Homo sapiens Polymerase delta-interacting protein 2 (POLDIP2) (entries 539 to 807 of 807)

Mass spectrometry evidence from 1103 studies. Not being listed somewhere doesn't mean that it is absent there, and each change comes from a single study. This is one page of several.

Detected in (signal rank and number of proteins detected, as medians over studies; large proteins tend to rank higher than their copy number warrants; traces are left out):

KMS-34 cells; #2400 of 4700 (1 study)
H460 cells; #2400 of 4800 (2 studies, 1500 to 3400)
embryoid bodies; #3000 of 7200 (1 study)
AC16 cells (Homo sapiens with Severe acute respiratory syndrome coronavirus 2); #2300 of 4400 (1 study)
articular chondrocytes; #3000 of 7200 (1 study)
DKFZ-BT40 cells; #2700 of 5600 (1 study)
RPTEC/TERT1 cells; #2200 of 4000 (1 study)
HSB-2 cells; #2000 of 3300 (1 study)
craniopharyngioma; #2600 of 5300 (1 study)
THP-1 macrophages; #2600 of 5500 (6 studies, 1700 to 4800)
induced regulatory T cells; #2100 of 3500 (1 study)
iPSC-derived dopaminergic neurons; #3300 of 8800 (1 study)
foreskin fibroblasts; #3000 of 7200 (1 study)
bronchoalveolar lavage fluid; #2400 of 4600 (1 study)
HPAC cells; #2800 of 6100 (1 study)
Tig120 fibroblasts; #2100 of 3500 (1 study)
right atrium; #2600 of 5200 (2 studies, 2500 to 2700)
melanoma; #3100 of 7300 (3 studies, 3000 to 3300)
liver endothelial cells; #3300 of 8400 (1 study)
endometrium; #2300 of 4000 (1 study)
Ewing sarcoma cells; #3100 of 7300 (1 study)
ABC-1 cells; #2100 of 3300 (1 study)
iPSC-derived midbrain dopaminergic neurons; #3000 of 6800 (2 studies, 2600 to 3400)
pancreatic stellate cells; #2400 of 4200 (1 study)
H9 embryonic stem cells; #2500 of 4600 (1 study)
JJN-3 cells; #3400 of 8400 (1 study)
skull; #2400 of 4200 (2 studies, 1800 to 2900)
gingival fibroblasts (Homo sapiens with Human alphaherpesvirus 1); #2600 of 5200 (1 study)
LPS141 cells; #3000 of 6600 (1 study)
lung; #3200 of 7300 (4 studies, 2500 to 4700)
SW1990 cells; #3100 of 7000 (1 study)
breast; #3000 of 6600 (2 studies, 3000 to 3100)
fibroblasts (Homo sapiens with human cytomegalovirus); #3100 of 6600 (1 study)
white matter; #3100 of 6900 (1 study)
HFFF-TERT fibroblasts (Homo sapiens with Human betaherpesvirus 5); #3200 of 7000 (2 studies, 2600 to 3800)
iPSC-derived cortical neurons; #2800 of 5500 (2 studies)
pericytes (Homo sapiens with Human immunodeficiency virus 1 with Severe acute respiratory syndrome coronavirus 2); #3100 of 6500 (1 study)
OCI-Ly1 cells; #3400 of 7900 (1 study)
pancreatic tumor epithelium; #2100 of 3200 (1 study)
double-positive cells; #2900 of 5800 (1 study)
trophectoderm stem cells; #2100 of 3000 (1 study)
mesangial cells; #3200 of 6800 (1 study)
mammary xenograft tumor (Homo sapiens with Mus musculus); #3500 of 8100 (1 study)
pericytes (Homo sapiens with Severe acute respiratory syndrome coronavirus 2); #3100 of 6500 (1 study)
neurons; #2900 of 5800 (1 study)
meibomian gland carcinoma cells; #2400 of 3800 (1 study)
temporal cortex; #2700 of 4800 (2 studies, 2600 to 2800)
NCI-H929 cells; #3600 of 8500 (1 study)
SK-N-BE(2) cells; #3100 of 6600 (2 studies, 1800 to 4500)
glioblastoma primary cells; #2200 of 3200 (1 study)
pancreatic tumor; #3500 of 8200 (2 studies, 3300 to 3800)
peripheral blood mononuclear cells; #2900 of 5500 (2 studies, 2100 to 3700)
HFFF2 cells (Homo sapiens with Human betaherpesvirus 5); #3200 of 6800 (1 study)
cardiac fibroblasts; #2500 of 3900 (1 study)
CD34+ hematopoietic stem/progenitor cells; #3300 of 7000 (1 study)
SEM cells; #3600 of 8100 (1 study)
MKL-1 cells (Homo sapiens with Merkel cell polyomavirus); #2500 of 3900 (1 study)
skin; #2900 of 5200 (3 studies, 2300 to 3500)
placenta barrier model; #3400 of 7000 (1 study)
retinal pigment epithelium; #3400 of 7100 (1 study)
pleura; #3000 of 5500 (1 study)
MD55A3 cells; #3500 of 7700 (1 study)
myoblasts; #2300 of 3400 (1 study)
subcutaneous adipose tissue; #2800 of 4800 (2 studies, 1700 to 3900)
pancreatic stroma; #3000 of 5300 (1 study)
teratoma; #2400 of 3400 (1 study)
patient-derived glioblastoma cells; #2600 of 4100 (1 study)
midbrain organoids; #3200 of 6300 (1 study)
substantia nigra; #2900 of 5000 (2 studies, 2800 to 3000)
interventricular septum; #3000 of 5400 (1 study)
testis; #3100 of 5700 (1 study)
mature monocyte-derived dendritic cells; #2500 of 3800 (1 study)
dermal lymphatic endothelial cells; #2800 of 4600 (1 study)
bone marrow mesenchymal stromal cells; #2900 of 4800 (2 studies, 2200 to 3500)
lung tumor; #3100 of 5700 (4 studies, 2200 to 4000)
HFFF2 cells; #3400 of 6700 (1 study)
colon; #3200 of 5800 (2 studies, 3100 to 3200)
NCI-H1568 cells; #3500 of 7200 (1 study)
intracellular in epithelial cells (Pseudomonas aeruginosa with Homo sapiens); #2700 of 4200 (1 study)
naive T cells; #3100 of 5400 (1 study)
colon mucosa; #2900 of 4600 (2 studies, 2800 to 2900)
coronary artery smooth muscle cells; #2700 of 4000 (1 study)
right atrial appendage; #2700 of 3900 (1 study)
KBM-7 cells; #3700 of 7500 (1 study)
luminal progenitor cells; #3300 of 5800 (1 study)
NALM-6 cells; #3900 of 8100 (1 study)
143B cells; #2900 of 4500 (1 study)
ARPE-19 cells; #3500 of 6600 (2 studies, 3400 to 3700)
ovarian clear cell carcinoma cells; #3400 of 6100 (1 study)
sperm; #3600 of 6800 (2 studies, 3200 to 4000)
BeWo b30 cells; #2800 of 4000 (1 study)
K029A cells; #3500 of 6300 (1 study)
colorectal adenoma; #3200 of 5200 (2 studies, 3100 to 3300)
CD4+CCR6+ T cells; #3100 of 5000 (1 study)
ovarian carcinoma; #2900 of 4400 (1 study)
vertebra; #3400 of 5700 (1 study)
fibroblasts (Homo sapiens with Murine respirovirus); #3800 of 7300 (1 study)
urinary bladder; #3000 of 4600 (1 study)
blastocyst; #3400 of 5800 (1 study)
bile duct; #3100 of 4600 (1 study)
memory T cells; #3400 of 5500 (1 study)
renal proximal tubular epithelial cells; #4000 of 7500 (1 study)
renal proximal tubular epithelial cells (Homo sapiens with BK polyomavirus); #4000 of 7500 (1 study)
oral squamous cell carcinoma; #3100 of 4600 (1 study)
hippocampus; #3300 of 5000 (2 studies, 3100 to 3600)
hippocampal graft (Homo sapiens with Mus musculus); #4200 of 7600 (1 study)
iPSC-derived midbrain progenitor cells; #4000 of 6700 (1 study)
thoracic aorta; #4100 of 6800 (1 study)
low-grade serous ovarian carcinoma cell lines; #3700 of 5500 (1 study)
head and neck squamous cell carcinoma tumor; #4800 of 9200 (1 study)
Ewing sarcoma xenograft tumors (Homo sapiens with Mus musculus); #3800 of 5600 (1 study)
brain organoids (Homo sapiens with Oropouche virus); #3700 of 5200 (1 study)
HaCaT cells (Homo sapiens with Human alphaherpesvirus 1); #3900 of 5800 (1 study)
HFFF-TERT fibroblasts (Homo sapiens with human cytomegalovirus); #3900 of 5800 (1 study)
cerebral cortex; #4000 of 6100 (2 studies, 3500 to 4600)
urothelial cells (Homo sapiens with BK polyomavirus); #4600 of 7500 (1 study)
synovial fibroblasts; #4100 of 6000 (1 study)
THP-1 macrophages (Homo sapiens with Vaccinia virus); #4600 of 7200 (1 study)
urothelial cells; #4700 of 7500 (1 study)

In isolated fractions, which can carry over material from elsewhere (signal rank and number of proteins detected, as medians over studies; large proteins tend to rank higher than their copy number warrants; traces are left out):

HAP1 cells, mitochondria; #91 of 2700 (1 study)
K562 cells, mitochondria; #120 of 3100 (1 study)
U2OS cells, mitochondrial membranes; #320 of 3600 (1 study)
SH-SY5Y cells, mitochondria; #310 of 3000 (1 study)
K562 cells, mitochondria soluble fraction; #300 of 2200 (1 study)
MOLM-13 cells, mitochondria; #300 of 2100 (1 study)
HEK293T cells, mitochondria; #360 of 2800 (3 studies, 330 to 400)
HEK293 cells, mitochondria; #390 of 3100 (6 studies, 260 to 680)
fibroblasts, mitochondria; #350 of 2300 (1 study)
U2OS cells, mitochondria-enriched membranes; #500 of 3900 (1 study)
HEK293 cells, nucleoplasm; #630 of 4000 (1 study)
MDA-MB-231 cells, membranes; #700 of 4300 (1 study)
HEK293 cells, exported nanoparticle-condensate complexes; #540 of 2500 (1 study)
MIA PaCa-2 cells, soluble fraction; #480 of 2000 (1 study)
HEK293F cells, microsomes; #650 of 3500 (1 study)
U2OS cells, mitochondria; #500 of 2100 (1 study)
HCT116 cells, nucleus; #830 of 4700 (1 study)
glioblastoma cells, mitochondria-associated membranes; #1100 of 7500 (1 study)
PC-3 cells, extracellular vesicles; #780 of 3600 (1 study)
MIA PaCa-2 cells, membranes; #620 of 2300 (1 study)
HEK293 cells, soluble fraction; #900 of 4200 (1 study)
engineered vascular tissue, ECM-enriched extract (guanidine); #1300 of 7800 (1 study)
fibroblasts, mitochondria-enriched membranes; #880 of 3100 (1 study)
PC-3 cells, membranes; #1100 of 4600 (1 study)
K562 cells, NP-40-soluble fraction; #1200 of 5400 (1 study)
liver, low-speed pellet; #1000 of 3600 (1 study)
IMR-90 cells, soluble fraction; #1500 of 7100 (1 study)
HEK293F cells, cytoplasm; #1400 of 5700 (1 study)
angular gyrus, sarkosyl-insoluble fraction; #1700 of 7500 (1 study)
engineered vascular tissue, soluble extract; #1900 of 8100 (1 study)

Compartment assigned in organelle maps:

mitochondrion; U2OS cells, NCI-H1975 cells, NCI-H2009 cells, Flp-In 293 cells, MRC-5 cells, fibroblasts, HEK293 cells, THP-1 cells, iNeurons, CFBE41o- cells, A549 cells

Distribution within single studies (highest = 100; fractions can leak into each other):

SK-BR-3 cells 100, HCC1954 cells 76, HCC1937 cells 72, HCC1569 cells 63, down to HCC70 cells 50
hepatocytes 100, hepatic stellate cells 17, liver sinusoidal endothelial cells 13, Kupffer cells 10
EBV B lymphoblastoid cells cell surface 100, BV-173 cells cell surface 40, RS4;11 cells cell surface 33, REH cells cell surface 32, down to KOPN-8 cells cell surface 21
HL-60 cells 100, NB4 cells 55, ME-1 cells 52, SET-2 cells 50, down to MOLM-13 cells 30
SU.86.86 cells 100, KYSE-270 cells 95, TT cells 57, COR-L24 cells 32
PLC/PRF/5 cells 100, HuH-1 cells 100, HuH-6 cells 94, HepG2 cells 90, down to SNU-387 cells 39
NCI-H1975 cells 100, Jurkat cells 72, SK-MEL-2 cells 71, NCI-H2030 cells 64, down to LPS141 cells 43
Panc 10.05 cells 100, MIA PaCa-2 cells 62, PANC-1 cells 60, AsPC-1 cells 55, down to SW1990 cells 33
HuH-1 cells 100, PLC/PRF/5 cells 99, Huh-6 cells 94, HepG2 cells 89, down to SNU-387 cells 39
MCF10A cells 100, MDA-MB-231 cells 50, BT-549 cells 38
fractions of HEK293T cells: whole 100, REEP5-positive ER membrane vesicles 68, microsomes 40
fractions of HEK293T cells: SEC61b-positive ER membrane vesicles 100, whole 84, microsomes 27
fractions of MDA-MB-231 cells: motile vesicles 100, blebbisomes 44, large extracellular vesicles 43, small extracellular vesicles 3

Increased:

EBV infection (2 days) vs uninfected [primary B cells isolated from human peripheral blood and cultured]: 1.8× (n=3)
48 h after BCR stimulation vs before stimulation [primary chronic lymphocytic leukemia B cells from peripheral blood of patients, cultured ex vivo]: 1.8× (n=6)
96 h after BCR stimulation vs before stimulation [primary chronic lymphocytic leukemia B cells from peripheral blood of patients, cultured ex vivo]: 2.5× (n=6)
primary colorectal carcinoma vs normal adjacent mucosa [colon tissue of patients with metastatic colorectal cancer]: 2.5× (n=4)
rosiglitazone vs solvent control [adipocytes differentiated in culture from stromal vascular fraction cells of human subcutaneous adipose tissue]: 2.6× (n=7)
narciclasine (24 h) vs DMSO [human HMC3 microglial cells]: 1.6× (n=3)
iPSC 201B7 vs parental dermal fibroblasts [human induced pluripotent stem cells 201B7 vs human dermal fibroblasts HDF1388 in culture]: 1.9× (n=3)
day 5 vs day 0 of doxycycline-induced NGN3 differentiation [human NGN3-inducible iPSC-derived neurons (NGN3m line) differentiated in culture]: 1.6× (n=3)
day 5 vs day 3 of doxycycline-induced NGN3 differentiation [human NGN3-inducible iPSC-derived neurons (NGN3m line) differentiated in culture]: 1.5× (n=3)
day 7 of differentiation vs day 0 iPSCs [human Ff-I01 iPSCs differentiated into hepatocyte-like cells in 2D culture]: 1.4× (n=3)
day 11 of differentiation vs day 0 iPSCs [human Ff-I01 iPSCs differentiated into hepatocyte-like cells in 2D culture]: 1.6× (n=3)
day 13 of differentiation vs day 0 iPSCs [human Ff-I01 iPSCs differentiated into hepatocyte-like cells in 2D culture]: 2.7× (n=3)
day 17 of differentiation vs day 0 iPSCs [human Ff-I01 iPSCs differentiated into hepatocyte-like cells in 2D culture]: 3.5× (n=2)
day 21 of differentiation vs day 0 iPSCs [human Ff-I01 iPSCs differentiated into hepatocyte-like cells in 2D culture]: 2.2× (n=3)
LNCaP prostate cancer cells vs benign RWPE-1 cells, both in MEM [human LNCaP prostate cancer cells vs human RWPE-1 benign prostate epithelial cells]: 1.9× (n=3)
co-culture with neural progenitor cells vs spheroids alone [human MCF-7 breast cancer cells FACS-sorted from 3D spheroids]: 1.5× (n=4)
Semliki Forest virus infection vs mock [human THP-1 cells]: 1.5× (n=4)
PMA-differentiated M0 macrophages vs undifferentiated THP-1 monocytes [PMA-differentiated human THP-1 macrophages vs human THP-1 cells]: 1.8× (n=3)
TBXT-inhibiting DARPin D4 vs control DARPin E3_5, both with non-targeting sgRNA [human UM-Chor1 chordoma cells expressing Cas9]: 1.7× (n=3)

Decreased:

prototypic OROV BeAn infection vs mock [brain organoids derived from human induced pluripotent stem cells]: 1.6× (n=3)
BT-549 triple-negative breast cancer cells vs non-tumorigenic MCF-10A cells [human BT-549 breast cancer cells vs human MCF-10A breast epithelial cells]: 2.4× (n=9)
hESC-macrophage engraftment vs no macrophages, day 3 [engineered cardiac microtissues from human embryonic stem cell-derived cardiomyocytes and fibroblasts]: 1.8× (n=7)
hESC-macrophage engraftment vs no macrophages, day 14 [engineered cardiac microtissues from human embryonic stem cell-derived cardiomyocytes and fibroblasts]: 1.8× (n=9)
day 25 vs day 0 of differentiation [human cerebral organoids derived from stem cells]: 1.4× (n=4)
day 43 vs day 0 of differentiation [human cerebral organoids derived from stem cells]: 1.5× (n=4)
day 70 vs day 0 of differentiation [human cerebral organoids derived from stem cells]: 1.6× (n=4)
day 120 vs day 0 of differentiation [human cerebral organoids derived from stem cells]: 1.7× (n=4)
MRPS31 knockout vs wild type [human HEK293 cells]: 1.5× (n=4)
MFN2 knockout vs wild type [human HEK293 cells]: 1.5× (n=5)
COX6B1 knockout vs wild type [human HEK293 cells]: 1.7× (n=3)
chronic heat stress 39 °C for 4 days vs 37 °C, Hsp90α knockout [human HEK293T cells]: 1.5× (n=3)
chronic heat stress 39 °C for 4 days vs 37 °C, Hsp90β knockout [human HEK293T cells]: 1.7× (n=3)
high-dose deoxynivalenol vs DMSO vehicle [differentiated human HepaRG hepatocyte-like cells]: quantified only in DMSO control (n=4)
HNF4A DNA-binding domain deletion vs wild type, at day 9 [hepatic progenitor cells (day 9 of differentiation) derived from human embryonic stem cells]: 1.7× (n=4)
HNF4A DNA-binding domain deletion vs wild type, at day 16 [immature hepatocytes (day 16 of differentiation) derived from human embryonic stem cells]: 2× (n=4)
MVA infection (18 h) vs mock-infected [human HFFF-TERT telomerase-immortalised foreskin fibroblasts]: 1.4× (n=2)
miR-940 overexpression vs control pre-miR transfection [human HT-1080 fibrosarcoma cells]: 2.3× (n=4)
PSTK knockout vs wild type, both treated with BSO [human HT-1080 cells]: 1.6× (n=5)
25 µM mitragynine (24 h) vs DMSO vehicle [human HT-29 colorectal adenocarcinoma cells]: 1.6× (n=5)
50 µM mitragynine (24 h) vs DMSO vehicle [human HT-29 colorectal adenocarcinoma cells]: 1.6× (n=5)
ionizing radiation-induced senescence vs proliferating cells [human hTERT RPE-1 retinal pigment epithelial cells]: 1.8× (n=4)
day 12 vs day 0 of neuronal differentiation [H9 human embryonic stem cells differentiating into induced neurons by NGN2 induction]: 1.4× (n=2)
9 days of differentiation vs undifferentiated iPSCs [human iPSC-derived NGN2-induced glial-free excitatory neurons (igNeurons) differentiated from iPSCs]: 1.9× (n=3)
day 40 neurons vs undifferentiated iPSCs [human iPSC-derived NGN2-induced glial-free excitatory neurons (igNeurons) differentiated from iPSCs]: 2.5× (n=3)
MYLIP knockdown vs non-targeting control [lysosomes isolated by Lyso-IP from human K562 CRISPRi cells (total lysosomal extract)]: 1.5× (n=3)
hepatocellular carcinoma tumor vs matched adjacent non-tumor tissue [liver tissue of hepatocellular carcinoma patients]: 1.9× (n=8)
lymphocyte-rich hepatocellular carcinoma vs adjacent normal tissue [formalin-fixed paraffin-embedded liver tissue from patients with hepatocellular carcinoma]: 1.5× (n=13)
severe alcohol-related hepatitis vs healthy liver [RIPA-insoluble protein fraction of human liver tissue]: 2.7× (n=11)
day 15 of differentiation vs day 0, wild type [human LUHMES cells differentiated towards neurons in culture]: 1.9× (n=3)
TR-57 (150 nM, 48 h) vs DMSO vehicle [human MDA-MB-231 triple-negative breast cancer cells]: 2.1× (n=11)
MDA-MB-231 triple-negative breast cancer cells vs non-tumorigenic MCF-10A cells [human MDA-MB-231 breast cancer cells vs human MCF-10A breast epithelial cells]: 2× (n=9)
CPYPP (10 µM, 24 h) vs untreated [human MDA-MB-435 cells]: 1.8× (n=2)
5 uM brequinar (7 days) vs DMSO [human PaTu-8902 pancreatic cancer cells]: 1.4× (n=3)
PC3 prostate cancer cells vs benign RWPE-1 cells, both in MEM [human PC3 prostate cancer cells vs human RWPE-1 benign prostate epithelial cells]: 1.5× (n=3)
palbociclib 6 days vs 2 days [human RPE1 cells arrested in G1 with palbociclib]: 1.3× (n=3)
10 µM TBBPA vs DMSO (8 days) [in vitro differentiated human SGBS adipocytes]: 1.6× (n=4)

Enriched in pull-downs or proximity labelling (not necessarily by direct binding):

GST-Spike tail (1237-1273) pull-down vs GST alone [glutathione-Sepharose pull-downs from human 293T cell lysate]: 72× (n=3)
wild-type TRIM25 vs no TRIM25 (knockout), mock-infected [TRIM25 co-immunoprecipitations from TRIM25-knockout human 293T cells with doxycycline-inducible TRIM25]: 11× (n=3)
wild-type TRIM25 vs no TRIM25 (knockout), 32 h after Sindbis virus infection [TRIM25 co-immunoprecipitations from TRIM25-knockout human 293T cells with doxycycline-inducible TRIM25]: 3.6× (n=3)
TRIM25-R54P vs no TRIM25 (knockout), 32 h after Sindbis virus infection [TRIM25 co-immunoprecipitations from TRIM25-knockout human 293T cells with doxycycline-inducible TRIM25]: 4.6× (n=3)
GFP-TAF2-IDR pull-down vs control pull-down [anti-GFP pull-downs from human cultured cells]: 2× (n=4)
BirA*-GR pull-down vs BirA* alone, both with dexamethasone [BioID streptavidin pull-downs of BirA*-GR from human Flp-In T-REx 293 cells vs streptavidin pull-downs of BirA* control from human Flp-In T-REx 293 cells]: quantified only in GR Dex (n=2)
FLAG-CLPX pull-down vs mitochondria-targeted FLAG-luciferase pull-down [anti-FLAG pull-downs from human FT293 cells expressing FLAG-CLPX vs anti-FLAG pull-downs from human FT293 cells expressing mitochondria-targeted FLAG-luciferase]: quantified only in CLPX bait (n=3)
PARP10 pull-down vs control pull-down [His-PARP10 pull-downs from human HCT116 cell lysate]: 2.1× (n=4)
anti-HUWE1 pull-down vs IgG control, in parental cells [immunoprecipitates from human HCT116 cells]: 2.3× (n=3)
anti-HUWE1 pull-down vs IgG control, in HUWE1-WT cells [immunoprecipitates from human HCT116 cells]: 2.9× (n=3)
HUWE1 pull-down vs IgG control, parental cells [immunoprecipitates from parental human HCT116 cells]: quantified only in Parental HUWE1 IP (n=3)
HUWE1 pull-down vs IgG control, HUWE1-WT cells [immunoprecipitates from human HCT116 cells with the wild-type HUWE1 cysteine re-introduced at the endogenous locus]: quantified only in WT HUWE1 IP (n=3)
RPS3A-GFP pull-down vs untagged control [anti-GFP pull-downs from human HCT116 cells]: 2.8× (n=3)
ClpX-miniTurbo-FLAG vs miniTurbo-FLAG alone [streptavidin pull-downs of biotinylated proteins from human T-REx Flp-In HEK293 cells expressing ClpX fused to miniTurbo-FLAG vs streptavidin pull-downs of biotinylated proteins from human T-REx Flp-In HEK293 cells expressing miniTurbo-FLAG]: 11× (n=2)
FLAG-POLR3B wild type pull-down vs empty FLAG vector, both with riluzole [anti-FLAG pull-downs from human HEK293 cells transfected with FLAG-tagged constructs]: quantified only in WT riluzole (n=3)
FLAG-POLR3B R103H pull-down vs empty FLAG vector, both with riluzole [anti-FLAG pull-downs from human HEK293 cells transfected with FLAG-tagged constructs]: quantified only in R103H riluzole (n=3)
FLAG-POLR3B wild type pull-down vs empty FLAG vector, 11 h [anti-FLAG pull-downs from human HEK293 cells transfected with FLAG-tagged constructs]: 4.3× (n=3)
FLAG-POLR3B R103H pull-down vs empty FLAG vector, 11 h [anti-FLAG pull-downs from human HEK293 cells transfected with FLAG-tagged constructs]: 3× (n=3)
MTS-APEX2 labelling pull-down vs negative control [streptavidin pull-downs of biotin-labelled proteins from human HEK293 cells expressing mitochondrial matrix-targeted APEX2]: 120× (n=3)
Halo-SAP25 1-200 pull-down vs Halo alone [Halo-tag affinity purifications from transiently transfected human 293T cells]: quantified only in SAP25 1-200 (n=2)
Halo-SAP25 del110-119 pull-down vs Halo alone [Halo-tag affinity purifications from transiently transfected human 293T cells]: quantified only in SAP25 del110-119 (n=3)
Halo-SAP25 LL149-150AA pull-down vs Halo alone [Halo-tag affinity purifications from transiently transfected human 293T cells]: quantified only in SAP25 LL149-150AA (n=3)
FLAG-SCRIB pull-down vs control pull-down [anti-FLAG pull-downs from human HEK293T cells]: quantified only in SCRIB bait (n=9)
HA-PRRC2B long pull-down vs HA-mCherry control [anti-HA pull-downs from human HEK293T cells transiently expressing HA-tagged proteins]: 4.4× (n=4)
Flag-p62 pull-down vs empty vector pull-down [anti-Flag pull-downs from human HEK293T cells]: quantified only in Flag-p62 (n=3)
AKAP2 pull-down vs empty vector pull-down [Strep-Tactin pull-downs from human HEK293T cells]: 11× (n=3)
MCP-HSF1-BEL1 pull-down vs unfused MCP pull-down [anti-FLAG pull-downs from human HEK293T cells expressing dCas9 and a CXCR4-targeting gRNA]: quantified only in HSF1-BEL1 (n=4)
HA-Ub-PA probe pull-down vs no-probe control [anti-HA pull-downs from human SH-SY5Y neuroblastoma cell lysates]: 2× (n=2)
surface-biotinylated capture vs control capture, normoxia [streptavidin pull-downs from human U87MG glioma cells]: 7.9× (n=3)
endocytosed biotinylated capture vs control capture, normoxia [streptavidin pull-downs from human U87MG glioma cells]: 3.5× (n=3)

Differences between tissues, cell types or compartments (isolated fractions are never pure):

embryonal carcinoma cells vs foreskin fibroblasts [Homo sapiens]: 2× higher (n=3)
late vs early endosomes, infected without amphotericin B [Homo sapiens A549 cells]: 1.5× higher (n=3)
immune-enriched vs tumor-enriched cellular neighborhood [archival FFPE triple-negative breast cancer tissue, laser-microdissected cellular neighborhoods]: 2.1× lower (n=4)
membrane/organelle fraction vs cytosol, resting cells [Homo sapiens CD4+ T cells]: 5.1× higher (n=3)
nucleus vs cytoplasm in mock-infected cells [Homo sapiens cultured cells]: 4.2× lower (n=4)
nuclear fraction vs cytoplasmic fraction [Homo sapiens HEK293F cells]: 3.6× lower (n=4)
microsomes vs cell lysate [human HEK293T cells expressing cleavable epitope-tagged REEP5]: 2.6× lower (n=3)
microsomes vs cell lysate [human HEK293T cells expressing cleavable epitope-tagged SEC61b]: 2.9× lower (n=3)
hepatic stellate cells vs hepatocytes [Homo sapiens]: 5.8× lower (n=3)
neurites vs somata, wild-type ZNF804A [Homo sapiens iPSC-derived cortical neurons]: 1.7× lower (n=5)
liver sinusoidal endothelial cells vs hepatocytes [Homo sapiens]: 6.6× lower (n=3)
MoVes vs small EVs [extracellular vesicles from human MDA-MB-231 breast cancer cells]: 40× higher (n=3)
nucleus vs whole cell input [human neural stem cells]: 1.6× lower (n=4)
nucleus vs cytosol [human neural stem cells]: 1.9× lower (n=4)
fibroblast-like synoviocytes vs mesenchymal stromal cells [Homo sapiens]: 1.7× lower (n=5)

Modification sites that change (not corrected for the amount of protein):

S288 phosphorylation (Q9Y2S7): 10% serum (10 min) vs untreated [human HaCaT cells]: 3.5× lower (n=4)
T292 phosphorylation (Q9Y2S7): MRTX1257 (24 h) vs DMSO [human MIA PaCa-2 pancreatic cancer cells]: 1.5× higher (n=4)
T292 phosphorylation (Q9Y2S7): vvDD-IL2 vaccinia virus infection vs mock [human PANC-1 pancreatic carcinoma cells]: 1.6× lower (n=4)
T292 phosphorylation (Q9Y2S7): kinase-dead DYRK1A(K188R)-SFB vs wild-type DYRK1A-SFB overexpression [human RPE-1 retinal pigment epithelial cells]: 1.4× lower (n=4)
T292 phosphorylation (Q9Y2S7): 8 days vs 0 min of differentiation [human pluripotent stem cells differentiating into cerebral organoids]: 1.3× lower (n=4)